**Ubiquitin-conjugating enzyme E2 1 (UBC1) in Saccharomyces cerevisiae**

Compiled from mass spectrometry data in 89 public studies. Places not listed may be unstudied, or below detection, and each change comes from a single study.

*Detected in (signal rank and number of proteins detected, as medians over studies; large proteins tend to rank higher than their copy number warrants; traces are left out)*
colonies	#560 of 2500 (1 study)
meiotic cells	#650 of 2600 (1 study)
cultured cells	#720 of 3000 (82 studies, middle half 530 to 880)

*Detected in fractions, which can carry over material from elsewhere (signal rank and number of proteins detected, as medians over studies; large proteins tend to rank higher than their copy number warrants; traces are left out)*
cultured cells, nucleus	#360 of 3300 (1 study)
cultured cells, soluble fraction	#640 of 2700 (2 studies, 600 to 680)
cultured cells, cytosol	#640 of 2600 (1 study)
cultured cells, mitochondria	#1200 of 4100 (1 study)

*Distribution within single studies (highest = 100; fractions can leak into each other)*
fractions of cultured cells: whole 100, carbonate-washed membranes 43, crude membranes 37, ER membranes, Rtn1 immunoisolation 22
fractions of cultured cells: cytosol 100, 3,000 g pellet 27, 12,000 g pellet 25, 24,000 g pellet 25, down to 78,000 g pellet 12

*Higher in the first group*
NatB catalytic subunit (naa20) knockout vs wild type, both in synthetic complete medium at 30 °C, in BY4741 yeast cells: 1.8-fold (n=4)
10 mM 3-AT (15 min) vs untreated, monosome fraction, in sucrose gradient fractions of formaldehyde-crosslinked cytoplasmic extracts from Saccharomyces cerevisiae BY4741 cells: 2.3-fold (n=4)
10 h vs 0 h in sporulation medium, in diploid SK1 budding yeast cells: 1.8-fold (n=3)
desiccated and rehydrated soluble fraction vs total lysate, in clarified lysate of Saccharomyces cerevisiae BY4742 cells from log-phase culture: 2.3-fold (n=3)

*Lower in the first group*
nitrogen limitation (C/N 30) vs carbon limitation, in Saccharomyces cerevisiae chemostat cultures at dilution rate 0.2 per hour: 1.3-fold (n=2)
ndt80 deletion vs wild type, both at 10 h in sporulation medium, in diploid SK1 budding yeast cells: 1.8-fold (n=3)

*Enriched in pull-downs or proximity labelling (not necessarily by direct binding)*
Get3 D57E pull-down vs Get3 D57E F190D I193D (client-binding-deficient) pull-down, in anti-GFP pull-downs of Get3-TEV-GFP from Saccharomyces cerevisiae cells: quantified only in Get3 DE (n=3)

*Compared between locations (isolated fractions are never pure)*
Elo3-isolated ER membranes vs whole cell lysate, in Saccharomyces cerevisiae cells expressing Elo3 bait grown in SCD complete medium: 1.6-fold lower (n=3)

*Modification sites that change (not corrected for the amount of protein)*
S153 phosphorylation (P21734): rim15 deletion vs wild type, both treated with rapamycin for 1 h, in Saccharomyces cerevisiae cells grown in synthetic dextrose complete medium: 4-fold higher (n=3)
S153 phosphorylation (P21734): nitrogen starvation vs exponential growth, wild type, in Saccharomyces cerevisiae wild-type cells grown in synthetic dextrose complete medium: 2.9-fold higher (n=6)